## sec23b (Protein transport protein SEC23) in Xenopus tropicalis

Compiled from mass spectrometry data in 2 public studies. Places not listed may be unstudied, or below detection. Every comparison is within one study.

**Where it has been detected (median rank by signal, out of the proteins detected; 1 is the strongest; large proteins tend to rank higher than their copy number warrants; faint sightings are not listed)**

- embryo; #660 of 1900 (1 study)
- toe tip with claw; #810 of 2100 (1 study)
- toe tip; #910 of 2300 (1 study)
- back skin; #1000 of 2100 (1 study)